**Chrac1 – Chromatin accessibility complex subunit 1, Rattus norvegicus [D3ZAR9]**

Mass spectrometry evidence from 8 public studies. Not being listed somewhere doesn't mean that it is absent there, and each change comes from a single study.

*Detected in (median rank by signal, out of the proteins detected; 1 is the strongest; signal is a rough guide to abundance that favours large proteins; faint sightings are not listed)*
* testis: #1700 of 5600 (1 study)
* right ventricle: #1800 of 5300 (1 study)
* spermatocytes: #1900 of 4300 (1 study)
* spermatids: #1900 of 4200 (1 study)
* PC12 cells: #2100 of 3900 (1 study)
* right atrium: #2600 of 5700 (1 study)
* RCS cells: #2100 of 3400 (1 study)
* NR8383 cells: #2900 of 6000 (1 study)
* left atrium: #2900 of 5600 (1 study)
* bone marrow mesenchymal stromal cells: #4400 of 7300 (1 study)
* INS-1E cells: #5500 of 10000 (1 study)

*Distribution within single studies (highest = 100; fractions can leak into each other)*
* right ventricle 100, right atrium 42, left atrium 31
* testis 100, lung 15, kidney 13, skeletal muscle 7
* fractions of INS-1E cells: cytoplasm 100, whole 47, membranes 20, nucleus 19

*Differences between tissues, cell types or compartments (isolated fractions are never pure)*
* Rattus norvegicus INS-1E cells; cytoplasm vs total lysate: 1.7x higher (n=3)
* Rattus norvegicus INS-1E cells; membrane fraction vs total lysate: 2.6x lower (n=3)
* heart tissue of rats; right atrium vs right ventricle: 2.3x lower (n=3)
* Rattus norvegicus; testis vs kidney: 8.1x higher (n=4)